Mus musculus Haus5 (HAUS augmin-like complex subunit 5)

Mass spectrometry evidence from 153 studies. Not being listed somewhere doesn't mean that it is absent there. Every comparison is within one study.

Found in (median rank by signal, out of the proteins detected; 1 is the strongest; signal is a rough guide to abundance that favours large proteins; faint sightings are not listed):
- Th17 cells; #1300 of 6000 (1 study)
- activated splenocytes; #2000 of 5000 (1 study)
- spermatocytes; #2400 of 7000 (1 study)
- CGR8 cells; #2200 of 6000 (1 study)
- N9 microglia; #2300 of 6300 (1 study)
- oocytes; #1800 of 3600 (4 studies, 1000 to 2700)
- Th2 cells; #2600 of 7200 (2 studies, 2000 to 3100)
- embryo head; #2600 of 7400 (1 study)
- late 1-cell embryo; #2200 of 5200 (2 studies, 2200 to 2300)
- C2C12 cells; #2700 of 7200 (1 study)
- head; #2400 of 5800 (1 study)
- embryo; #2400 of 5400 (2 studies, 2000 to 2800)
- NIH-3T3 cells; #2700 of 6800 (3 studies, 2400 to 4400)
- somites; #2900 of 7500 (1 study)
- blood progenitor cells; #3000 of 8300 (1 study)
- late 2-cell embryo; #2400 of 5200 (2 studies, 2300 to 2500)
- MII oocytes; #2400 of 5200 (2 studies, 2300 to 2600)
- mini-oocytes; #2600 of 6000 (1 study)
- anterior presomitic mesoderm; #3000 of 7500 (1 study)
- T cells; #2600 of 5700 (2 studies, 2100 to 3100)
- spermatogonia; #2900 of 7300 (1 study)
- NSC-34 cells; #2800 of 6300 (1 study)
- MIN6 cells; #2700 of 5600 (2 studies, 2000 to 3400)
- full-grown oocytes; #2100 of 3200 (2 studies, 1500 to 2700)
- B cells; #3000 of 6800 (2 studies, 2200 to 3800)
- posterior presomitic mesoderm; #3200 of 7400 (1 study)
- hematopoietic progenitor cells; #3100 of 6600 (1 study)
- E0771 cells; #2900 of 6000 (1 study)
- cytotoxic T cells; #3100 of 6600 (5 studies, 2700 to 3200)
- embryonic stem cells; #2800 of 5200 (21 studies, middle half 2500 to 3200)
- pluripotent stem cells; #3300 of 7000 (1 study)
- cortical astrocytes; #3300 of 6500 (1 study)
- CD8+ T cells; #3300 of 6800 (10 studies, middle half 2700 to 4200)
- bone marrow inflammatory monocytes; #3300 of 6700 (1 study)
- BV-2 cells; #3500 of 7100 (2 studies, 3100 to 3800)
- Ba/F3 cells; #3000 of 5300 (2 studies, 2800 to 3300)
- immortalized macrophages; #2900 of 4900 (1 study)
- AML cells; #3100 of 5600 (1 study)
- LM3 cells; #3200 of 5800 (1 study)
- blastocyst; #3000 of 5200 (2 studies, 2900 to 3100)
- primary myoblasts; #3300 of 6000 (1 study)
- MutuDC cells; #3400 of 6400 (1 study)
- embryonic fibroblasts; #3500 of 6600 (16 studies, middle half 2500 to 4000)
- retinal progenitor cells; #3000 of 4700 (1 study)
- lymph node T cells; #3600 of 7000 (1 study)
- B16-F10 cells; #3700 of 7400 (1 study)
- pancreatic epithelial cells; #3200 of 5400 (1 study)
- ML-1 cells; #3700 of 7000 (1 study)
- mIMCD3 cells; #3300 of 5400 (1 study)
- RAW264.7 cells; #3400 of 5700 (2 studies, 2600 to 4200)
- round spermatids; #3800 of 7000 (1 study)
- gastruloids; #3200 of 5000 (1 study)
- activated B cells; #4000 of 7800 (2 studies, 3700 to 4300)
- activated CD4+ T cells; #3100 of 4400 (1 study)
- immortalized bone marrow-derived macrophages; #3500 of 5700 (2 studies, 2800 to 4200)
- γδT17 cells; #3700 of 6100 (1 study)
- iKras PDAC cells; #3400 of 5100 (1 study)
- MEF cells; #3400 of 5100 (1 study)
- CD4+ T cells; #4100 of 7100 (6 studies, 3100 to 4800)
- blood myeloid cells; #3800 of 6000 (1 study)
- lung adenocarcinoma cells; #3600 of 5500 (1 study)
- BMA3.1A7 cells; #3600 of 5500 (1 study)
- small cell lung cancer cells; #3700 of 5700 (1 study)
- kidney; #4100 of 6800 (1 study)
- bone marrow-derived macrophages; #4200 of 7100 (4 studies, 3000 to 4800)
- spleen; #4400 of 7600 (4 studies, 3200 to 6000)
- Hepa 1-6 cells; #4100 of 6100 (2 studies, 3000 to 5100)
- embryonic cerebral cortex; #4200 of 6200 (2 studies, 3500 to 4900)
- testis; #5100 of 8900 (2 studies, 4200 to 6000)
- bone marrow; #4800 of 7600 (2 studies, 4200 to 5400)
- spinal cord stem cell cultures; #4900 of 7700 (1 study)
- fibroblasts; #5200 of 7900 (1 study)
- thymus; #5200 of 7900 (2 studies, 5000 to 5400)
- IMG microglial cells; #5400 of 8100 (1 study)
- ovary; #5500 of 7900 (1 study)
- kidney glomerulus; #5800 of 8800 (1 study)
- primary neurons; #6100 of 9200 (1 study)
- glomeruli; #6500 of 9700 (1 study)
- liver; #6800 of 11000 (1 study)

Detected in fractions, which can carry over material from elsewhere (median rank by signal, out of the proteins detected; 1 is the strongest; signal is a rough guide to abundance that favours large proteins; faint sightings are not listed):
- striatum, synaptosomes; #2100 of 7800 (1 study)
- bone marrow, cytoplasm; #2300 of 8000 (1 study)

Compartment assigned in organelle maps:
- cytoplasm; liver

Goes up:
- B cells purified from lymph nodes of adult C57BL/6 mice; anti-CD40 + IL-4 (40 h) vs naive: 1.6× (n=3)
- B cells purified from lymph nodes of adult C57BL/6 mice; anti-IgM + anti-CD40 (40 h) vs naive: 1.8× (n=3)
- B cells purified from lymph nodes of adult C57BL/6 mice; anti-IgM + anti-CD40 + IL-4 (40 h) vs naive: 1.7× (n=3)
- B cells purified from lymph nodes of adult C57BL/6 mice; anti-IgM + IL-4 (40 h) vs naive: 1.9× (n=3)
- CD8+ T cells from wild-type mice; CD3/CD28 stimulation for 48 h vs not stimulated, Foxk1 knockout: 1.9× (n=4)
- decellularized extracellular matrix of colon from mice; DSS colitis day 10 vs healthy: 2.2× (n=5)
- liver of BALB/c nude mice; SEKI melanoma xenograft cachexia vs tumour-free controls, males: 1.3× (n=2)
- liver of male C57BL/6 mice; NPLC0393 vs no NPLC0393, both with CCl4: 1.5× (n=3)
- liver of mice; high-fat diet vs normal chow diet: 1.6× (n=8)
- oocyte-like cells (mini-oocytes) induced in culture from mouse embryonic stem cells vs fully grown oocytes collected from ovaries of mice; 4F mini-oocytes (day 21) vs in vivo fully grown oocytes: 1.5× (n=3)
- oocytes isolated from mouse ovaries; postnatal day 5 vs day 2: 1.9× (n=6)

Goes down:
- primary B cells from mouse lymph nodes, activated in culture; rapamycin vs no rapamycin, both with anti-IgM + anti-CD40 + IL-4: 2.1× (n=3)
- blastocysts from C57BL/6J female x PWK/PhJ male mice, cultured in vitro from 8-cell embryos vs full-grown oocytes of C57BL/6J female mice; blastocyst vs full-grown oocyte: 3.7× (n=2)
- membrane fraction of bone marrow cells from INR leukemic mice co-cultured with bone marrow endothelial cells; Compound 27 Elovl1 inhibitor (7 days) vs vehicle: 1.9× (n=3)
- mouse cytotoxic T lymphocytes (CD8+ effector T cells) expanded in culture; anti-CD3 restimulation (4.5 h) vs IL-2 maintained unstimulated, both untreated: 1.7× (n=4)
- mini-gut organoids grown from mouse Lgr5+ intestinal stem cells in Matrigel; differentiated enterocyte-like state (Wnt inhibition with IWP-2) vs crypt-like state (Wnt stimulation with CHIR99021): quantified only in crypt-like (n=3)
- mini-gut organoids grown in Matrigel from mouse Lgr5+ intestinal stem cells; differentiated (Wnt inhibition, IWP-2) vs crypt-like (Wnt stimulation, CHIR99021): quantified only in Crypt-like (n=3)
- J774.2 mouse macrophage cells; Mycobacterium tuberculosis infection (MOI 5, 24 h) vs uninfected: 2.2× (n=3)
- cultured primary mouse mast cells; IL-4 vs untreated: 1.8× (n=4)
- cultured primary mouse mast cells; IgE and IL-4 vs untreated: 3× (n=4)
- cultured primary mouse mast cells; IgE, IL-4 and IL-33 vs untreated: 1.6× (n=4)
- mouse embryonic fibroblast (MEF) cells; osmotic stress (sucrose 450 mosm/L, 24 h) vs control medium, both Bpgm knockdown: 1.5× (n=5)
- RAW264.7-Dox-Cas9 mouse macrophage cells with Cas9 induced by doxycycline; LPS vs untreated, in ROSA control knockout cells: 1.8× (n=3)
- spleen of C57BL/6J mice; 4 weeks vs 1 week of age: 1.6× (n=10)